## ncs-2, Neuronal calcium sensor 2, Caenorhabditis elegans

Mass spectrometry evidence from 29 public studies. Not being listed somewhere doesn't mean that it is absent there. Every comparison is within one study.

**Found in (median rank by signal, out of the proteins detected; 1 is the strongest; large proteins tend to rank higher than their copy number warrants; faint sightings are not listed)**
- whole worm — no. 180 of 1400 (1 study)
- intestine — no. 330 of 2100 (1 study)
- young adult — no. 590 of 4900 (3 studies, 450 to 660)
- whole body — no. 700 of 5100 (7 studies, 260 to 2100)
- whole organism — no. 690 of 4100 (6 studies, 110 to 1600)
- larva — no. 630 of 3300 (1 study)
- dauer larva — no. 730 of 3100 (1 study)
- whole animal — no. 980 of 4300 (5 studies, 190 to 2100)
- L4 larva — no. 1100 of 3800 (2 studies, 370 to 1900)
- adult worm — no. 1200 of 2100 (1 study)
- gravid adult — no. 1900 of 3400 (1 study)

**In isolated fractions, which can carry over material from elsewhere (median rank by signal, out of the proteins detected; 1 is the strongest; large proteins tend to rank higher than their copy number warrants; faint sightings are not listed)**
- whole animal, polysomes — no. 560 of 2900 (1 study)
- whole-animal lysate, soluble fraction — no. 660 of 4000 (1 study)
- L4 larva, mitochondria — no. 1600 of 5900 (1 study)

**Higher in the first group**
- day 6 vs day 0, wild type — insoluble protein aggregates from Caenorhabditis elegans — 1.6× (n=3)

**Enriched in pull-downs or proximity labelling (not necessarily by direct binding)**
- anti-Lys48-linked polyubiquitin IP vs anti-FLAG control IP — immunoprecipitates from wild-type Caenorhabditis elegans at day 5 of adulthood — quantified only in K48 polyUb IP (n=3)
- GCN-1 pull-down vs N2 control — GFP-Trap pull-downs from Caenorhabditis elegans — 5.4× (n=3)
- SUTU-7::TurboID pull-down in maco-1 mutant vs SEC-61.B TurboID control — streptavidin pull-downs of biotinylated proteins from whole L4/young adult Caenorhabditis elegans MP3 strain — 2.4× (n=3)

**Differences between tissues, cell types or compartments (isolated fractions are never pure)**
- gonad vs intestine, single-worm tissue — Caenorhabditis elegans — 30× lower (n=6)
- gonad vs intestine, tissue pooled from five worms — Caenorhabditis elegans — 28× lower (n=4)
- gonad vs intestine — Caenorhabditis elegans — 33× lower (n=3)